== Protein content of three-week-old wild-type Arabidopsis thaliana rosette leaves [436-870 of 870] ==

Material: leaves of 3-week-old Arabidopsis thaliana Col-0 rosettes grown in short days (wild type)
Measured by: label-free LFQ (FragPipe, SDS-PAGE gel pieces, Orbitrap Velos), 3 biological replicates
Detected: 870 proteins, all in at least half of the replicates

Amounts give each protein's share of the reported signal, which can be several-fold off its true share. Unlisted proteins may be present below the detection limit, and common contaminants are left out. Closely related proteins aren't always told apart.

symbol	description	abundance (%)
MTHFR2	Methylenetetrahydrofolate reductase (NADH) 2	0.037
EMB1467	NADH dehydrogenase [ubiquinone] iron-sulfur protein 1, mitochondrial	0.037
At5g13450	ATP synthase subunit O, mitochondrial	0.037
GPX1	Phospholipid hydroperoxide glutathione peroxidase 1, chloroplastic	0.037
rps4	Small ribosomal subunit protein uS4c	0.037
CAD9	Probable cinnamyl alcohol dehydrogenase 9	0.036
PBF1	Proteasome subunit beta type-1	0.036
RPS13	Small ribosomal subunit protein uS13c	0.036
IMB3	EMBRYO DEFECTIVE 2734, (karyopherin enabling the transport of the cytoplasmic HYL1	0.036
RABE1C	Ras-related protein RABE1c	0.036
GLYR1	Glyoxylate/succinic semialdehyde reductase 1	0.036
RPL27C	Large ribosomal subunit protein eL27x	0.036
At3g47070	Uncharacterized protein At3g47070	0.036
RPL5A	Large ribosomal subunit protein uL18z	0.036
At1g57720	Probable elongation factor 1-gamma 2	0.036
At1g29660	GDSL esterase/lipase At1g29660	0.035
AQI	aquaporin interactor	0.035
SFGH	S-formylglutathione hydrolase	0.035
At2g27730	Uncharacterized protein At2g27730, mitochondrial	0.035
At5g51010	Rubredoxin-like superfamily protein	0.035
RPL6	Large ribosomal subunit protein uL6c	0.035
RPL22C	Large ribosomal subunit protein eL22y	0.035
MSD1	Superoxide dismutase [Mn] 1, mitochondrial	0.035
At5g19250	Uncharacterized GPI-anchored protein At5g19250	0.035
RGP2	UDP-arabinopyranose mutase 2	0.035
At5g47190	Large ribosomal subunit protein bL19cy	0.035
RPL17B	Large ribosomal subunit protein uL22y	0.035
RPP0B	Large ribosomal subunit protein uL10y	0.034
RPL29	Large ribosomal subunit protein uL29c	0.034
PNSL5	Photosynthetic NDH subunit of lumenal location 5, chloroplastic	0.034
FKBP16-4	Peptidyl-prolyl cis-trans isomerase FKBP16-4, chloroplastic	0.034
TUBB5	Tubulin beta-5 chain	0.034
OOP	Organellar oligopeptidase A, chloroplastic/mitochondrial	0.034
SOQ1	Protein SUPPRESSOR OF QUENCHING 1, chloroplastic	0.034
CYTC-1	Cytochrome c-1	0.034
GLN1-2	Glutamine synthetase cytosolic isozyme 1-2	0.034
At1g67280	Probable lactoylglutathione lyase, chloroplastic	0.033
YCF37	homolog of Synechocystis YCF37	0.033
RPS10A	Small ribosomal subunit protein eS10z	0.033
GAPC1	Glyceraldehyde-3-phosphate dehydrogenase GAPC1, cytosolic	0.033
FNRL	FERREDOXIN-NADP(+) OXIDOREDUCTASE -LIKE	0.033
rpl16	Large ribosomal subunit protein uL16c	0.033
CLPP4	ATP-dependent Clp protease proteolytic subunit 4, chloroplastic	0.033
SAR1A	SECRETION-ASSOCIATED RAS 1, secretion-associated RAS super family 1	0.033
PGD1	6-phosphogluconate dehydrogenase, decarboxylating 1, chloroplastic	0.033
RPL21	Large ribosomal subunit protein bL21c	0.033
ACO2	Aconitate hydratase 2, mitochondrial	0.033
At4g18810	NAD(P)-binding Rossmann-fold superfamily protein	0.033
UBC35	Ubiquitin-conjugating enzyme E2 35	0.032
GAD2	Glutamate decarboxylase 2	0.032
At4g24930	Thylakoid lumenal 17.9 kDa protein, chloroplastic	0.032
GRF8	14-3-3-like protein G-BOX factor 14 kappa	0.032
PGM1	2,3-bisphosphoglycerate-independent phosphoglycerate mutase 1	0.032
CLPR1	ATP-dependent Clp protease proteolytic subunit-related protein 1, chloroplastic	0.032
VTE3	2-methyl-6-phytyl-1,4-hydroquinone methyltransferase, chloroplastic	0.032
IMPL1	Phosphatase IMPL1, chloroplastic	0.032
RPL26A	Large ribosomal subunit protein uL24z	0.032
At2g21530	At2g21530	0.032
PAP4	Probable plastid-lipid-associated protein 4, chloroplastic	0.032
RPS15AA	Small ribosomal subunit protein uS8z/uS8w	0.031
RPL21A	Large ribosomal subunit protein eL21z/eL21y	0.031
PAB8	Polyadenylate-binding protein 8	0.031
EBP1	ERBB-3 BINDING PROTEIN 1	0.031
PAP8	Probable plastid-lipid-associated protein 8, chloroplastic	0.031
At3g58140	Phenylalanine--tRNA ligase, chloroplastic/mitochondrial	0.031
PATL4	Patellin-4	0.031
CYC1-2	Cytochrome c1 2, heme protein, mitochondrial	0.031
PIFI	Protein POST-ILLUMINATION CHLOROPHYLL FLUORESCENCE INCREASE, chloroplastic	0.031
RABA2B	Ras-related protein RABA2b	0.031
DHS2	Phospho-2-dehydro-3-deoxyheptonate aldolase 2, chloroplastic	0.03
FTSH1	ATP-dependent zinc metalloprotease FTSH 1, chloroplastic	0.03
ACLB-1	ATP-citrate synthase beta chain protein 1	0.03
RPL36B	Large ribosomal subunit protein eL36y	0.03
At4g09040	Uncharacterized protein AT4g09040	0.03
At5g24490	30S ribosomal protein	0.03
rps8	Small ribosomal subunit protein uS8c	0.03
rps11	Small ribosomal subunit protein uS11c	0.03
AtHBP1	cytosolic heme (tetrapyrrole) binding protein 1, haem-binding protein 1	0.03
CHLM	Magnesium protoporphyrin IX methyltransferase, chloroplastic	0.03
PDIL2-1	Protein disulfide-isomerase like 2-1	0.03
BCA4	Beta carbonic anhydrase 4	0.03
FKBP13	Peptidyl-prolyl cis-trans isomerase FKBP13, chloroplastic	0.029
GDI1	Guanosine nucleotide diphosphate dissociation inhibitor 1	0.029
GRXC2	Glutaredoxin-C2	0.029
RH3	DEAD-box ATP-dependent RNA helicase 3, chloroplastic	0.029
FQR1	NAD(P)H dehydrogenase (quinone) FQR1	0.029
LIL3.1	Light-harvesting complex-like protein 3 isotype 1, chloroplastic	0.029
APXT	L-ascorbate peroxidase T, chloroplastic	0.029
GRF10	14-3-3-like protein GF14 epsilon	0.029
GSL-OH	Probable 2-oxoacid dependent dioxygenase	0.029
At3g08740	Elongation factor P (EF-P) family protein	0.029
YCF54	Protein YCF54, chloroplastic	0.029
ALDH11A3	NADP-dependent glyceraldehyde-3-phosphate dehydrogenase	0.029
CYTB5-D	Cytochrome B5 isoform D	0.029
At1g13930	Nodulin-related protein 2	0.029
LLP	Lectin-like protein	0.028
PSAH1	Photosystem I reaction center subunit VI-1, chloroplastic	0.028
CBSX3	CBS domain-containing protein CBSX3, mitochondrial	0.028
TIC110	Protein TIC110, chloroplastic	0.028
ALDH2B4	Aldehyde dehydrogenase family 2 member B4, mitochondrial	0.028
HSP70-9	Heat shock 70 kDa protein 9, mitochondrial	0.028
At1g09620	Leucine--tRNA ligase, cytoplasmic	0.028
PDH-E1 ALPHA	Pyruvate dehydrogenase E1 component subunit alpha-3, chloroplastic	0.028
At1g09640	Probable elongation factor 1-gamma 1	0.028
At4g28440	Uncharacterized protein At4g28440	0.028
RPS10B	Small ribosomal subunit protein eS10y	0.028
RPS28A	Small ribosomal subunit protein eS28z/eS28y	0.028
UGP1	UTP--glucose-1-phosphate uridylyltransferase 1	0.028
CLPP6	ATP-dependent Clp protease proteolytic subunit 6, chloroplastic	0.028
rps18	Small ribosomal subunit protein bS18c	0.028
At4g10300	(S)-ureidoglycine aminohydrolase cupin domain-containing protein	0.027
RPL40A	60S ribosomal protein L40 A, ubiquitin extension protein 2	0.027
PED1	3-ketoacyl-CoA thiolase 2, peroxisomal	0.027
PNSL3	Photosynthetic NDH subunit of lumenal location 3, chloroplastic	0.027
UXS3	UDP-glucuronic acid decarboxylase 3	0.027
OVA6	Proline--tRNA ligase, chloroplastic/mitochondrial	0.027
EMB3147	EMBRYO DEFECTIVE 3147, malonyl CoA-ACP malonyltransferase	0.027
ATS1	Glycerol-3-phosphate acyltransferase, chloroplastic	0.027
PBA1	Proteasome subunit beta type-6	0.027
HISN8	Histidinol dehydrogenase, chloroplastic	0.026
RPL34B	Large ribosomal subunit protein eL34y	0.026
GER3	Germin-like protein subfamily 3 member 3	0.026
RPS7C	Small ribosomal subunit protein eS7x	0.026
SS1	Starch synthase 1, chloroplastic/amyloplastic	0.026
RPS24A	Small ribosomal subunit protein eS24z	0.026
NTF2A	Nuclear transport factor 2A	0.026
RPL24	Large ribosomal subunit protein uL24c	0.026
PETE	Plastocyanin minor isoform, chloroplastic	0.026
DHAR3	Glutathione S-transferase DHAR3, chloroplastic	0.026
At1g24360	3-oxoacyl-[acyl-carrier-protein] reductase, chloroplastic	0.026
GPX6	Probable phospholipid hydroperoxide glutathione peroxidase 6, mitochondrial	0.026
GLP1	Germin-like protein subfamily 3 member 1	0.026
PPD4	PsbP domain-containing protein 4, chloroplastic	0.025
MSRB2	Peptide methionine sulfoxide reductase B2, chloroplastic	0.025
At2g14880	DM2 domain-containing protein	0.025
HOL1	Thiocyanate methyltransferase 1	0.025
MDAR5	Monodehydroascorbate reductase, chloroplastic/mitochondrial	0.025
At3g52300	ATP synthase subunit d, mitochondrial	0.025
PGI1	Glucose-6-phosphate isomerase 1, chloroplastic	0.025
IMDH3	3-isopropylmalate dehydrogenase 3, chloroplastic	0.025
RHM1	Trifunctional UDP-glucose 4,6-dehydratase/UDP-4-keto-6-deoxy-D-glucose 3,5-epimerase/UDP-4-keto-L-rhamnose-reductase RHM1	0.025
DAC	Defective Accumulation of Cytochrome b6/f complex	0.025
At3g24170	Glutathione reductase, cytosolic	0.025
CRT2	Calreticulin-2	0.024
RPS24B	Small ribosomal subunit protein eS24y	0.024
CDSP32	Thioredoxin-like protein CDSP32, chloroplastic	0.024
OEP163	Outer envelope pore protein 16-3, chloroplastic/mitochondrial	0.024
At1g04420	Aldo/keto reducatase family protein	0.024
BG2	Glucan endo-1,3-beta-glucosidase, acidic isoform	0.024
PNSL1	Photosynthetic NDH subunit of lumenal location 1, chloroplastic	0.024
At1g12230	transaldolase	0.024
RPS20	Small ribosomal subunit protein bS20c	0.024
TOC159	Translocase of chloroplast 159, chloroplastic	0.024
BXL1	Beta-D-xylosidase 1	0.024
PPD3	PsbP domain-containing protein 3, chloroplastic	0.024
At2g27680	At2g27680/F15K20.22	0.024
CSD2	Superoxide dismutase [Cu-Zn] 2, chloroplastic	0.024
PPD6	PsbP domain-containing protein 6, chloroplastic	0.024
At5g47840	Adenylate kinase 2, chloroplastic	0.024
MORF9	Multiple organellar RNA editing factor 9, chloroplastic	0.023
CAB3	LIGHT HARVESTING CHLOROPHYLL A/B BINDING PROTEIN 1.2, chlorophyll A/B binding protein 3	0.023
RABD2C	Ras-related protein RABD2c	0.023
BCAT3	Branched-chain-amino-acid aminotransferase 3, chloroplastic	0.023
At2g20420	Succinate--CoA ligase [ADP-forming] subunit beta, mitochondrial	0.023
SFR2	Galactolipid galactosyltransferase SFR2, chloroplastic	0.023
AOC2	Allene oxide cyclase 2, chloroplastic	0.023
PIP2-1	Aquaporin PIP2-1	0.023
SPDSYN1	Spermidine synthase 1	0.023
BOU	Mitochondrial carnitine/acylcarnitine carrier-like protein	0.023
APX3	L-ascorbate peroxidase 3	0.023
CYS4	Cysteine proteinase inhibitor 4	0.023
RPL32B	Large ribosomal subunit protein eL32y	0.022
RPS3AA	Small ribosomal subunit protein eS1z	0.022
RPL35A	Large ribosomal subunit protein uL29z	0.022
RPT6A	26S proteasome regulatory subunit 8 homolog A	0.022
RPL6C	Large ribosomal subunit protein eL6x	0.022
THFS	Formate--tetrahydrofolate ligase	0.022
PDIL1-2	Protein disulfide isomerase-like 1-2	0.022
PPD5	PsbP domain-containing protein 5, chloroplastic	0.022
FAP1	Fatty-acid-binding protein 1	0.022
VIPP1	Membrane-associated protein VIPP1, chloroplastic	0.022
ACBP6	Acyl-CoA-binding domain-containing protein 6	0.022
At1g02475	Polyketide cyclase/dehydrase and lipid transport superfamily protein	0.022
SSU1	3-isopropylmalate dehydratase small subunit 1	0.022
VHA-c2	V-type proton ATPase subunit c2	0.022
MDL2	MIF/D-DT-like 2	0.022
CLPR4	ATP-dependent Clp protease proteolytic subunit-related protein 4, chloroplastic	0.022
RPP2B	Large ribosomal subunit protein P2y	0.022
RP1	Pyruvate, phosphate dikinase regulatory protein 1, chloroplastic	0.021
EIF(ISO)4G1	Eukaryotic translation initiation factor isoform 4G-1	0.021
AGAL2	Alpha-galactosidase 2	0.021
rps15	Small ribosomal subunit protein uS15c	0.021
FDH1	Formate dehydrogenase, chloroplastic/mitochondrial	0.021
CAC3	Acetyl-coenzyme A carboxylase carboxyl transferase subunit alpha, chloroplastic	0.021
RPL27AB	Large ribosomal subunit protein uL15y	0.021
PGIC	Glucose-6-phosphate isomerase, cytosolic	0.021
At1g08110	Lactoylglutathione lyase	0.021
SOX	Sulfite oxidase	0.021
VDAC2	Mitochondrial outer membrane protein porin 2	0.021
PDX13	Pyridoxal 5'-phosphate synthase subunit PDX1.3	0.021
CCD1	Carotenoid 9,10(9',10')-cleavage dioxygenase 1	0.02
ACLA-1	ATP-citrate synthase alpha chain protein 1	0.02
FLU	Protein FLUORESCENT IN BLUE LIGHT, chloroplastic	0.02
FKBP16-3	Peptidyl-prolyl cis-trans isomerase FKBP16-3, chloroplastic	0.02
no		0.02
GRF7	14-3-3-like protein GF14 nu	0.02
At4g22670	FAM10 family protein At4g22670	0.02
RPS27A	Small ribosomal subunit protein eS27z	0.02
PHB3	Prohibitin-3, mitochondrial	0.02
CBSX2	CBS domain-containing protein CBSX2, chloroplastic	0.02
GLB1	Nitrogen regulatory protein P-II homolog	0.02
FTRC	Ferredoxin-thioredoxin reductase catalytic chain, chloroplastic	0.02
MAP1B	Methionine aminopeptidase 1B, chloroplastic	0.02
At2g26340	Expressed protein	0.02
RPS13B	Small ribosomal subunit protein uS15y	0.02
TOM9-2	Mitochondrial import receptor subunit TOM9-2	0.02
GSM2	Glc-hypersensitive mutant 2, transaldolase 2	0.019
PAB1	Proteasome subunit alpha type-2-A	0.019
RPL10A	Large ribosomal subunit protein uL16z	0.019
At2g21250	NAD(P)-linked oxidoreductase superfamily protein	0.019
ISPG	4-hydroxy-3-methylbut-2-en-1-yl diphosphate synthase (ferredoxin), chloroplastic	0.019
UPP	Uracil phosphoribosyltransferase, chloroplastic	0.019
PSB28	Photosystem II reaction center PSB28 protein, chloroplastic	0.019
CYP19-3	Peptidyl-prolyl cis-trans isomerase CYP19-3	0.019
At2g20360	NADH dehydrogenase [ubiquinone] 1 alpha subcomplex subunit 9, mitochondrial	0.019
At4g27700	Rhodanese-like domain-containing protein 14, chloroplastic	0.019
At3g02880	Probable inactive receptor kinase At3g02880	0.019
VAMP721	Vesicle-associated membrane protein 721	0.019
GASA1	Gibberellin-regulated protein 1	0.019
At1g01080	RNA-binding (RRM/RBD/RNP motifs) family protein	0.019
RABG3E	Ras-related protein RABG3e	0.019
At3g13930	Dihydrolipoyllysine-residue acetyltransferase component 2 of pyruvate dehydrogenase complex, mitochondrial	0.019
FTSZ1	Cell division protein FtsZ homolog 1, chloroplastic	0.019
At5g47030	ATP synthase subunit delta', mitochondrial	0.019
BTR1	Protein BTR1	0.019
CYSC1	Bifunctional L-3-cyanoalanine synthase/cysteine synthase C1, mitochondrial	0.018
XTH4	Xyloglucan endotransglucosylase/hydrolase protein 4	0.018
EMB2360	Glutathione reductase, chloroplastic	0.018
HHL1	Protein HHL1, chloroplastic	0.018
CP31B	RNA-binding protein CP31B, chloroplastic	0.018
CCT7	T-complex protein 1 subunit eta	0.018
STIC2	Nucleoid-associated protein At2g24020, chloroplastic	0.018
PAE7	Pectin acetylesterase 7	0.018
AHB2	Anaerobic nitrite reductase AHB2	0.018
UBC36	Ubiquitin-conjugating enzyme E2 36	0.018
PBB1	Proteasome subunit beta type-7-A	0.018
UGD2	UDP-glucose 6-dehydrogenase 2	0.018
At4g24830	Argininosuccinate synthase, chloroplastic	0.018
SDH1-1	Succinate dehydrogenase [ubiquinone] flavoprotein subunit 1, mitochondrial	0.018
GLN1-3	Glutamine synthetase cytosolic isozyme 1-3	0.018
At4g01883	Coenzyme Q-binding protein COQ10 START domain-containing protein	0.018
GATA	Glutamyl-tRNA(Gln) amidotransferase subunit A, chloroplastic/mitochondrial	0.017
FTSZ2-1	Cell division protein FtsZ homolog 2-1, chloroplastic	0.017
GWD3	Phosphoglucan, water dikinase, chloroplastic	0.017
ACCT2	Acetyl-CoA acetyltransferase 2	0.017
At1g78850	EP1-like glycoprotein 3	0.017
PPC3-1.2	Probable protein phosphatase 2C 20	0.017
DEGP1	Protease Do-like 1, chloroplastic	0.017
AtUSP	Universal stress protein	0.017
GSTL3	Glutathione S-transferase L3	0.017
GAMMACA2	Gamma carbonic anhydrase 2, mitochondrial	0.017
CPN60	Chaperonin CPN60, mitochondrial	0.017
PHOT2	Phototropin-2	0.016
At3g05900	Uncharacterized protein	0.016
SDH	Sorbitol dehydrogenase	0.016
At1g14810	Semialdehyde dehydrogenase family protein	0.016
At1g14345	NAD(P)-linked oxidoreductase superfamily protein	0.016
At1g33810	Uncharacterized protein	0.016
At3g26450	Major latex protein, putative	0.016
EDD1	Glycine--tRNA ligase, chloroplastic/mitochondrial 2	0.016
At2g43945	Cysteine sulfinate desulfinase/cysteine desulfurase and related enzymes	0.016
SBP1	Selenium-binding protein 1	0.016
APE1	ACCLIMATION OF PHOTOSYNTHESIS TO ENVIRONMENT	0.016
G6PD1	Glucose-6-phosphate 1-dehydrogenase 1, chloroplastic	0.016
PNSB2	Photosynthetic NDH subunit of subcomplex B 2, chloroplastic	0.016
CCT3	T-complex protein 1 subunit gamma	0.016
UAP56a	homolog of human UAP56 a	0.016
CCT1	T-complex protein 1 subunit alpha	0.015
FKBP18	Peptidyl-prolyl cis-trans isomerase FKBP18, chloroplastic	0.015
SYP71	Syntaxin-71	0.015
PHB2	Prohibitin-2, mitochondrial	0.015
RPL30A	Large ribosomal subunit protein eL30z	0.015
RPS11C	Small ribosomal subunit protein uS17x	0.015
PRF1	Profilin-1	0.015
APM1	Aminopeptidase M1	0.015
PIN1	Peptidyl-prolyl cis-trans isomerase Pin1	0.015
At5g06060	Tropinone reductase homolog At5g06060	0.015
GSTF6	Glutathione S-transferase F6	0.015
LPD2	Dihydrolipoyl dehydrogenase 2, mitochondrial	0.015
PAC1	Proteasome subunit alpha type-4-A	0.015
At2g14610	Pathogenesis-related protein 1	0.015
PYRB	Aspartate carbamoyltransferase, chloroplastic	0.014
RPL37A	Large ribosomal subunit protein eL37z	0.014
PRXIIB	Peroxiredoxin-2B	0.014
WIN1	Acetylornithine aminotransferase, chloroplastic/mitochondrial	0.014
MFP1	MAR-binding filament-like protein 1	0.014
RABG3A	Ras-related protein RABG3a	0.014
At1g75280	Isoflavone reductase homolog P3	0.014
CLPR3	ATP-dependent Clp protease proteolytic subunit-related protein 3, chloroplastic	0.014
SBT1.7	Subtilisin-like protease SBT1.7	0.014
RPL15A	Large ribosomal subunit protein eL15z	0.014
At5g48220	indole-3-glycerol-phosphate synthase	0.014
ACP4	Acyl carrier protein 4, chloroplastic	0.014
MAP65-1	65-kDa microtubule-associated protein 1	0.014
TPR3	Topless-related protein 3	0.014
CSD1	Superoxide dismutase [Cu-Zn] 1	0.014
FMT	Clustered mitochondria protein	0.014
TIF4A-2	Eukaryotic initiation factor 4A-2	0.014
At3g08030	Uncharacterized protein At3g08030	0.013
BGLU26	Beta-glucosidase 26, peroxisomal	0.013
QCR6-1	Cytochrome b-c1 complex subunit 6-1, mitochondrial	0.013
ALDH12A1	Delta-1-pyrroline-5-carboxylate dehydrogenase 12A1, mitochondrial	0.013
RPN11	26S proteasome non-ATPase regulatory subunit 14 homolog	0.013
EMB3003	Dihydrolipoyllysine-residue acetyltransferase component 5 of pyruvate dehydrogenase complex, chloroplastic	0.013
DEGP8	Protease Do-like 8, chloroplastic	0.013
At2g40600	Appr-1-p processing enzyme family protein	0.013
ATSEH	soluble epoxide hydrolase	0.013
EMB2799	EMBRYO DEFECTIVE 2799	0.013
At3g59780	Rhodanese/Cell cycle control phosphatase superfamily protein	0.013
CAD7	Cinnamyl alcohol dehydrogenase 7	0.013
RPS26B	Small ribosomal subunit protein eS26z	0.013
EMB3004	Bifunctional 3-dehydroquinate dehydratase/shikimate dehydrogenase, chloroplastic	0.013
HPR2	Glyoxylate/hydroxypyruvate reductase A HPR2	0.013
ABCI7	Protein ABCI7, chloroplastic	0.012
NAGK	Acetylglutamate kinase, chloroplastic	0.012
At5g55070	Dihydrolipoyllysine-residue succinyltransferase component of 2-oxoglutarate dehydrogenase complex 1, mitochondrial	0.012
KIN14A	Kinesin-like protein KIN-14A	0.012
At4g26910	Dihydrolipoyllysine-residue succinyltransferase component of 2-oxoglutarate dehydrogenase complex 2, mitochondrial	0.012
RPS6	Small ribosomal subunit protein bS6c	0.012
TL20.3	Thylakoid lumenal protein TL20.3, chloroplastic	0.012
TIL	Temperature-induced lipocalin-1	0.012
FAB2	Stearoyl-[acyl-carrier-protein] 9-desaturase 7, chloroplastic	0.012
MSBP2	Membrane steroid-binding protein 2	0.012
ALDH5F1	Succinate-semialdehyde dehydrogenase, mitochondrial	0.012
At1g60730	Probable aldo-keto reductase 5	0.012
RAD23C	Ubiquitin receptor RAD23c	0.012
RPL18AB	Large ribosomal subunit protein eL20y	0.012
DJ1A	Protein DJ-1 homolog A	0.012
CCT4	T-complex protein 1 subunit delta	0.011
DJA5	DNA J protein A5	0.011
DRP2B	Dynamin-2B	0.011
AXS2	UDP-D-apiose/UDP-D-xylose synthase 2	0.011
TUBB9	Tubulin beta-9 chain	0.011
ALDH6B2	Methylmalonate-semialdehyde dehydrogenase [acylating], mitochondrial	0.011
PAB4	Polyadenylate-binding protein 4	0.011
NLP3	Omega-amidase, chloroplastic	0.011
HCF164	Thioredoxin-like protein HCF164, chloroplastic	0.011
ACAM-2	calmodulin 5	0.011
At2g45300	3-phosphoshikimate 1-carboxyvinyltransferase, chloroplastic	0.011
NRS/ER	Bifunctional dTDP-4-dehydrorhamnose 3,5-epimerase/dTDP-4-dehydrorhamnose reductase	0.01
PBE1	Proteasome subunit beta type-5-A	0.01
PAP13	Probable plastid-lipid-associated protein 13, chloroplastic	0.01
At4g10480	Nascent polypeptide-associated complex subunit alpha-like protein 4	0.0099
SYP121	Syntaxin-121	0.0099
PFP-ALPHA1	Pyrophosphate--fructose 6-phosphate 1-phosphotransferase subunit alpha 1	0.0098
SAM2	S-adenosylmethionine synthase 2	0.0097
PKP2	Plastidial pyruvate kinase 2	0.0097
PAG1	Proteasome subunit alpha type-3	0.0096
ndhO	NAD(P)H-quinone oxidoreductase subunit O, chloroplastic	0.0096
RPT1A	26S proteasome regulatory subunit 7 homolog A	0.0095
RPL13D	Large ribosomal subunit protein eL13x	0.0094
PDH-E1 BETA	Pyruvate dehydrogenase E1 component subunit beta-2, chloroplastic	0.0094
At1g64680	At1g64680	0.0093
BPA1	Binding partner of ACD11 1	0.0092
At2g05310	Transmembrane protein	0.009
At5g47890	NADH dehydrogenase [ubiquinone] 1 alpha subcomplex subunit 2	0.009
PAA1	Proteasome subunit alpha type-6-A	0.0088
At2g35040	MGS-like domain-containing protein	0.0087
WHY3	Single-stranded DNA-binding protein WHY3, chloroplastic	0.0086
CORI3	Cystine lyase CORI3	0.0085
SBT1.4	Subtilisin-like protease SBT1.4	0.0085
VLN3	Villin-3	0.0084
ASP2	Aspartate aminotransferase, cytoplasmic isozyme 1	0.0083
PAO	Pheophorbide a oxygenase, chloroplastic	0.0083
PRXIIF	Peroxiredoxin-2F, mitochondrial	0.0083
ML3	MD-2-related lipid-recognition protein 3	0.0083
TIC20-V	Protein TIC 20-v, chloroplastic	0.0082
ndhH	NAD(P)H-quinone oxidoreductase subunit H, chloroplastic	0.0082
RPS7A	Small ribosomal subunit protein eS7z	0.0081
At5g45170	Haloacid dehalogenase-like hydrolase (HAD) superfamily protein	0.0081
KOR	Endoglucanase 25	0.0081
CCT8	T-complex protein 1 subunit theta	0.0081
RGGC	RGG repeats nuclear RNA binding protein C	0.008
RPS16A	Small ribosomal subunit protein uS9z	0.008
At5g16450	Putative 4-hydroxy-4-methyl-2-oxoglutarate aldolase 2	0.008
RNJ	Ribonuclease J	0.008
CLPC2	Chaperone protein ClpC2, chloroplastic	0.0079
RBG5	Glycine-rich RNA-binding protein 5, mitochondrial	0.0079
ALDH10A8	Aminoaldehyde dehydrogenase ALDH10A8, chloroplastic	0.0079
PSA3	Photosystem I assembly factor PSA3, chloroplastic	0.0077
IPP1	Isopentenyl-diphosphate Delta-isomerase I, chloroplastic	0.0076
PAP2	Probable plastid-lipid-associated protein 2, chloroplastic	0.0076
BCCP1	Biotin carboxyl carrier protein of acetyl-CoA carboxylase 1, chloroplastic	0.0076
RPL7B	Large ribosomal subunit protein uL30y	0.0075
At3g15110	At3g15110	0.0075
DAPF	Diaminopimelate epimerase, chloroplastic	0.0073
At5g27470	Serine--tRNA ligase, cytoplasmic	0.0073
VDAC1	Mitochondrial outer membrane protein porin 1	0.0072
PAB	Protein IN CHLOROPLAST ATPASE BIOGENESIS, chloroplastic	0.0071
IMDH2	3-isopropylmalate dehydrogenase 2, chloroplastic	0.007
emb2004	embryo defective 2004	0.0067
ATEIF3G1	eukaryotic translation initiation factor 3G1	0.0066
SAL1	3'(2'),5'-bisphosphate nucleotidase 1	0.0066
RPL17A	Large ribosomal subunit protein uL22z	0.0065
BAM3	Beta-amylase 3, chloroplastic	0.0065
PME3	Pectinesterase/pectinesterase inhibitor 3	0.0065
PCNA2	Proliferating cell nuclear antigen 2	0.0062
PSAT1	Phosphoserine aminotransferase 1, chloroplastic	0.0059
At3g49470	Nascent polypeptide-associated complex subunit alpha-like protein 2	0.0059
PICC	PAMP-INDUCED COILED COIL	0.0057
MPT3	Mitochondrial phosphate carrier protein 3, mitochondrial	0.0057
At1g06690	Uncharacterized oxidoreductase At1g06690, chloroplastic	0.0056
FKFBP	6-phosphofructo-2-kinase/fructose-2,6-bisphosphatase	0.0056
PTAC17	plastid transcriptionally active 17	0.0055
At5g64460	Phosphoglycerate mutase-like protein 1	0.0053
IDH6	Isocitrate dehydrogenase [NAD] catalytic subunit 6, mitochondrial	0.0052
PURA1	Transcription factor Pur-alpha 1	0.0051
ASPG1	Protein ASPARTIC PROTEASE IN GUARD CELL 1	0.0051
IMPDH	Inosine-5'-monophosphate dehydrogenase 1	0.005
At1g52780	RING-type E3 ubiquitin transferase	0.0044
MSI4	WD-40 repeat-containing protein MSI4	0.0043
PSAT2	Phosphoserine aminotransferase 2, chloroplastic	0.0039
CYP83B1	Cytochrome P450 83B1	0.0038
PVA12	Vesicle-associated protein 1-2	0.0038
At2g21870	Probable ATP synthase 24 kDa subunit, mitochondrial	0.0036
SSU3	3-isopropylmalate dehydratase small subunit 3	0.0033
At1g63610	Uncharacterized protein	0.0033
SRK2G	Serine/threonine-protein kinase SRK2G	0.0032
DRT102	DNA damage-repair/toleration protein DRT102	0.0029
F3H	Naringenin,2-oxoglutarate 3-dioxygenase	0.0029
PP2A3	Serine/threonine-protein phosphatase PP2A-3 catalytic subunit	0.0026
PER33	Peroxidase 33	0.0025
RACK1A	Small ribosomal subunit protein RACK1z	0.0024
HISN2	Histidine biosynthesis bifunctional protein hisIE, chloroplastic	0.0022
SLP1	stomatin-like protein 1	0.0012